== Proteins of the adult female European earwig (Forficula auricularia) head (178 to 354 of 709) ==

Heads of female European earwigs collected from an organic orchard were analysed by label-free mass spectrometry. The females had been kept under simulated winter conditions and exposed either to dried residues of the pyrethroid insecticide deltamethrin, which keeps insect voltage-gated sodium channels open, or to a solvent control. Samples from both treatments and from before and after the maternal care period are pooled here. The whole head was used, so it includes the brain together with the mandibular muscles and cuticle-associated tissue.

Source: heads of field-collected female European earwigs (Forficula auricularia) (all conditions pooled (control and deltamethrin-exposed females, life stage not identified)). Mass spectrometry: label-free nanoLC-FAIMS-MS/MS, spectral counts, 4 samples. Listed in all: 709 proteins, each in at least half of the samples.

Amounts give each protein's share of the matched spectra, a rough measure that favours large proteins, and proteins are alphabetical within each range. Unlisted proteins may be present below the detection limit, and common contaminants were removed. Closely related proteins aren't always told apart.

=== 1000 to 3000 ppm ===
26S proteasome regulatory subunit 8 (A0A182J2H3) from Anopheles atroparvus; transketolase (A0A1A9UF47) from Glossina austeni; Putative actin-related protein (A0A1L8EBR7) from Haematobia irritans; Transaldolase (A0A1Q3F9D5) from Culex tarsalis; V-type proton ATPase subunit a (A0A1Y1MAZ1) from Photinus pyralis; Clathrin heavy chain (A0A3T0D1K5) from Nilaparvata lugens; Putative high mobility group protein dsp1 (A0A6M2DHL1) from Xenopsylla cheopis; Very long-chain specific acyl-CoA dehydrogenase, mitochondrial (A0A8D8M8D8) from Cacopsylla melanoneura; Glucose-6-phosphate 1-dehydrogenase (A9XYI1) from Forficula auricularia; Cytoplasmic actin (actin) from Samia cynthia; Titin (ALC62_02215) from Cyphomyrmex costatus; Ig-like domain-containing protein (B7P43_G14610) from Cryptotermes secundus; Dehydrogenase/reductase SDR family member 4 (BINO364_LOCUS14824) from Brenthis ino; RNA helicase (Cfor_04171) from Coptotermes formosanus; Filamin-A (Cfor_11196) from Coptotermes formosanus; Alpha actinin (CHIRRI_LOCUS6722) from Chironomus riparius; Twitchin (CLODIP_2_CD04212) from Cloeon dipterum; Succinate--CoA ligase (CLODIP_2_CD06878) from Cloeon dipterum; Serine/threonine-protein phosphatase (CNA1) from Nilaparvata lugens; Bifunctional purine biosynthesis protein ATIC (Dana\GF16309) from Drosophila ananassae; ADP/ATP translocase (DBV15_03875) from Temnothorax longispinosus; Protein kinase C-binding protein 1 (DBV15_10641) from Temnothorax longispinosus; (African queen) hypothetical protein (DCHRY22_LOCUS6219) from Danaus chrysippus; Ig-like domain-containing protein (g.42850) from Clastoptera arizonana; 3-hydroxyacyl-CoA dehydrogenase (Hadh_0) from Pseudolycoriella hygida; Tropomodulin (L798_03737) from Zootermopsis nevadensis; Small ribosomal subunit protein eS17 (L9F63_025223) from Diploptera punctata; arginine kinase (LOC101897700) from Musca domestica.
60S ribosomal protein L21 (LOC105362312) from Ceratosolen solmsi; Muscle LIM protein Mlp84B (LOC107224554) from Neodiprion lecontei; Calcium/calmodulin-dependent protein kinase type II alpha chain isoform X31 (LOC107265085) from Cephus cinctus; Troponin I isoform X4 (LOC113207274) from Frankliniella occidentalis; Clathrin heavy chain (LOC113213253) from Frankliniella occidentalis; Titin isoform X1 (LOC119631985) from Glossina fuscipes; Annexin (LSTR_LSTR002354) from Laodelphax striatellus; glutamate synthase (NADH) (NEZAVI_LOCUS211) from Nezara viridula; MHD domain-containing protein (PHAECO_LOCUS6102) from Phaedon cochleariae; Putative actin (Q0PWU1) from Diaphorina citri; RAB6 protein (Rab6) from Pseudoatta argentina; Flotillin-1 (similar) from Clunio marinus; Spectrin alpha chain (TMSB3V08_LOCUS6721) from Timema monikensis; Guanine nucleotide-binding protein subunit alpha (TSAR_014352) from Trichomalopsis sarcophagae; Signal peptidase complex catalytic subunit SEC11 (TSIB3V08_LOCUS3629) from Timema shepardi; glutamate dehydrogenase (WH47_06538) from Habropoda laboriosa; Troponin I (wupA_5) from Cryptotermes secundus.

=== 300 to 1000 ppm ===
Muscle lim protein, putative (8238732) from Pediculus humanus; Putative clathrin assembly protein (A0A023F475) from Triatoma infestans; Dynamin-1-like protein (A0A172QPL2) from Monochamus alternatus; RNA helicase (A0A1B0CWZ5) from Lutzomyia longipalpis; Ig-like domain-containing protein (A0A1B0FY72) from Phlebotomus papatasi; Tubulin alpha chain (A0A1Y1L570) from Photinus pyralis; small monomeric GTPase (A0A481SV25) from Nicoletia phytophila; Uncharacterized protein (A0A4Y0BLP8) from Anopheles funestus; NADH dehydrogenase [ubiquinone] iron-sulfur protein 3, mitochondrial (A0A7G3AL05) from Lutzomyia longipalpis; Tyrosinase copper-binding domain-containing protein (A0A7M6UVA7) from Nasonia vitripennis; Ryanodine receptor (A0A7U3NTC6) from Forficula auricularia; Intermediate filament protein ON3 (A0A8D8A2L6) from Culex pipiens; Small ribosomal subunit protein uS15 (A0A8D8CFK6) from Culex pipiens; AAA+ ATPase domain-containing protein (A0A8R2AK78) from Bombyx mori; Putative alpha-spectrin protein (A9XXR0) from Forficula auricularia; Putative C-1-tetrahydrofolate synthetase, cytoplasmic (A9XYM4) from Forficula auricularia; Putative syntaxin 1A (A9XZF4) from Forficula auricularia; phosphogluconate dehydrogenase (NADP(+)-dependent, decarboxylating) (A9XZG8) from Forficula auricularia; Putative GTP-binding protein (A9XZI4) from Forficula auricularia; Sodium/potassium-transporting ATPase subunit alpha (AAEL012062) from Aedes aegypti; Isocitrate dehydrogenase (ACAOBT_LOCUS233) from Acanthoscelides obtectus; Actin 88F (Act88F) from Drosophila mauritiana; Large ribosomal subunit protein uL14 (ACYPI000455) from Acyrthosiphon pisum; Pre-rRNA-processing protein TSR1 homolog (AGLY_007777) from Aphis glycines; T-complex protein 1 subunit alpha (AMK59_4675) from Oryctes borbonicus; Ankyrin-2 (ANK2_2) from Lygus hesperus; ADP/ATP translocase (ANT) from Antheraea pernyi; Calponin (APICC_00689) from Apis cerana.
ARF1 factor (Arf1) from Acromyrmex insinuator; Hu li tai shao (AUGUSTUS-3.0.2_04497) from Tribolium castaneum; arginine kinase (AWZ03_015082) from Drosophila navojoa; arginine kinase (B1A7S7) from Periplaneta americana; RNA-binding protein squid (B7P43_G06303) from Cryptotermes secundus; MAP7 domain-containing protein (B7P43_G08789) from Cryptotermes secundus; Mitochondrial 60 kDa heat shock protein (BEMITA_LOCUS8461) from Bemisia tabaci; T-complex protein 1 subunit zeta (CCT6A) from Sipha flava; Small ribosomal subunit protein eS8 (Cfor_06613) from Coptotermes formosanus; Flotillin-1 (Cfor_11427) from Coptotermes formosanus; Myosin heavy chain (CHIRRI_LOCUS1350) from Chironomus riparius; ATP synthase subunit alpha (CINCED_3A004779) from Cinara cedri; Homeobox domain-containing protein (CLODIP_2_CD09596) from Cloeon dipterum; histone acetyltransferase (CLODIP_2_CD10998) from Cloeon dipterum; acetyl-CoA C-acyltransferase (CLODIP_2_CD11480) from Cloeon dipterum; ATP synthase subunit beta (CLUMA_CG006317) from Clunio marinus; Contactin (Cont) from Cryptotermes secundus; CSON000597 protein (CSON000597) from Culicoides sonorensis; Peptidase M1 leukotriene A4 hydrolase/aminopeptidase C-terminal domain-containing protein (DBV15_03634) from Temnothorax longispinosus; Alcohol dehydrogenase (Dgri\GH12555) from Drosophila grimshawi; Blast:Probable NADH dehydrogenase (DGUA_6G008679) from Drosophila guanche; Blast:Dynein light chain 1, cytoplasmic (DGUA_6G019483) from Drosophila guanche; Dihydrolipoyllysine-residue succinyltransferase component of 2-oxoglutarate dehydrogenase complex, mitochondrial (dlst) from Cryptotermes secundus; Tropomyosin-1 (DMN91_010129) from Ooceraea biroi; EH domain-containing protein 1 (EHD1_3) from Cryptotermes secundus; Histone H3 (EVAR_60139_1) from Eumeta variegata; Histone H3 (EVAR_66813_1) from Eumeta variegata; Calcium-transporting ATPase (EVAR_94260_1) from Eumeta variegata.
Myosin motor domain-containing protein (g.13040) from Cuerna arida; thioredoxin-dependent peroxiredoxin (g.14274) from Cuerna arida; Proteasome subunit alpha type (g.45438) from Clastoptera arizonana; Ig-like domain-containing protein (g.45897) from Graphocephala atropunctata; T-complex protein 1 subunit theta (g.5128) from Clastoptera arizonana; Actin (g.7623) from Homalodisca liturata; Large ribosomal subunit protein eL24 (G5I_04225) from Acromyrmex echinatior; J domain-containing protein (GEV33_003789) from Tenebrio molitor; Argininosuccinate synthase (GEV33_005645) from Tenebrio molitor; Uncharacterized protein (GEV33_013914) from Tenebrio molitor; Serine/threonine-protein phosphatase (GSP2) from Melipona bicolor; Heat shock protein 83 (H0235_014218) from Vespula pensylvanica; 26S proteasome non-ATPase regulatory subunit 1 (HCN44_010575) from Aphidius gifuensis; ATP synthase subunit beta (HERILL_LOCUS16256) from Hermetia illucens; Actin (ILUMI_08466) from Ignelater luminosus; Cytochrome c domain-containing protein (ILUMI_16670) from Ignelater luminosus; LIM zinc-binding domain-containing protein (J437_LFUL010387) from Ladona fulva; Upstream activation factor subunit spp27 (J437_LFUL010816) from Ladona fulva; ADP/ATP translocase (K0IX49) from Andricus mukaigawae; 40S ribosomal protein S24 (KUF71_004829) from Frankliniella fusca; Guanylate cyclase soluble subunit beta-1 (KUF71_012255) from Frankliniella fusca; Glycerol-3-phosphate dehydrogenase (KUF71_023128) from Frankliniella fusca; 40S ribosomal protein S14 (L798_00678) from Zootermopsis nevadensis; LIM zinc-binding domain-containing protein (L9F63_005748) from Diploptera punctata; Sidoreflexin (L9F63_008825) from Diploptera punctata; small monomeric GTPase (L9F63_010381) from Diploptera punctata; Adenylate kinase (L9F63_018688) from Diploptera punctata; Conserved oligomeric Golgi complex subunit 4 (LOC103508486) from Diaphorina citri.
Malate dehydrogenase, cytoplasmic isoform X1 (LOC106123897) from Papilio xuthus; Myosin heavy chain, muscle isoform X3 (LOC107219277) from Neodiprion lecontei; Troponin C (LOC107224394) from Neodiprion lecontei; ADP/ATP translocase (LOC107227891) from Neodiprion lecontei; Aldehyde dehydrogenase family 3 member B1 isoform X2 (LOC107266495) from Cephus cinctus; AFG3-like protein 2 (LOC108621978) from Ceratina calcarata; Short-chain specific acyl-CoA dehydrogenase, mitochondrial (LOC112458865) from Temnothorax curvispinosus; Translation elongation factor 2 (LOC114240972) from Bombyx mandarina; Troponin C-like (LOC114249229) from Bombyx mandarina; Aconitate hydratase, mitochondrial (LOC115879127) from Sitophilus oryzae; NADH dehydrogenase [ubiquinone] iron-sulfur protein 3, mitochondrial (LOC115880360) from Sitophilus oryzae; twitchin (LOC117651726) from Thrips palmi; Titin isoform X1 (LOC117653215) from Thrips palmi; Calponin-homology (CH) domain-containing protein (LSTR_LSTR006656) from Laodelphax striatellus; Calcium-transporting ATPase (MELIAE_LOCUS11719) from Brassicogethes aeneus; 14-3-3 protein epsilon (NEZAVI_LOCUS4460) from Nezara viridula; Uncharacterized protein (NTEN_LOCUS13385) from Nesidiocoris tenuis; Ig-like domain-containing protein (NTEN_LOCUS17425) from Nesidiocoris tenuis; Profilin (NTEN_LOCUS21959) from Nesidiocoris tenuis; ATP synthase subunit alpha (PMACD_LOCUS3942) from Pieris macdunnoughi; 4Fe-4S ferredoxin-type domain-containing protein (PMACD_LOCUS6577) from Pieris macdunnoughi; Titin (PYW07_000202) from Mythimna separata; Actin (Q11212) from Spodoptera littoralis; Actin (R4UV82) from Coptotermes formosanus; 40S ribosomal protein S10 (RpS10) from Fopius arisanus; Small ribosomal subunit protein eS4 (RpS4) from Cryptotermes secundus; Heterogeneous nuclear ribonucleoprotein Q (Syncrip_2) from Cryptotermes secundus; Ras-related protein Rab-2A (TBIB3V08_LOCUS11973) from Timema bartmani.
Large ribosomal subunit protein uL18 (TBRA_LOCUS15683) from Trichogramma brassicae; Calponin-homology (CH) domain-containing protein (TBRA_LOCUS6882) from Trichogramma brassicae; Large ribosomal subunit protein eL8 (TCEB3V08_LOCUS9073) from Timema cristinae; Small ribosomal subunit protein RACK1 (TCMB3V08_LOCUS8935) from Timema californicum; T-complex protein 1 subunit beta (TCMB3V08_LOCUS9188) from Timema californicum; F-actin-capping protein subunit alpha (TDIB3V08_LOCUS1165) from Timema douglasi; Uncharacterized protein (TGEB3V08_LOCUS3875) from Timema genevievae; Coronin (TGEB3V08_LOCUS7999) from Timema genevievae; ATP synthase subunit b (TMSB3V08_LOCUS6457) from Timema monikensis; Heat shock protein 60 (TPSB3V08_LOCUS4560) from Timema poppense; Twitchin (TSAR_001976) from Trichomalopsis sarcophagae; Aspartate aminotransferase (TSAR_004215) from Trichomalopsis sarcophagae; Heat shock protein 83 (TSAR_008407) from Trichomalopsis sarcophagae; Titin (TSIB3V08_LOCUS5403) from Timema shepardi; D-3-phosphoglycerate dehydrogenase (TTEB3V08_LOCUS6370) from Timema tahoe; Synaptosomal-associated protein (WH47_00867) from Habropoda laboriosa; Paramyosin (WH47_07860) from Habropoda laboriosa; Poly(RC)-binding protein 3 (WN55_07802) from Dufourea novaeangliae; Dihydrolipoyllysine-residue succinyltransferase component of 2-oxoglutarate dehydrogenase complex, mitochondrial (ZHAS_00008813) from Anopheles sinensis; Medium-chain specific acyl-CoA dehydrogenase, mitochondrial (Zmor_006909) from Zophobas morio.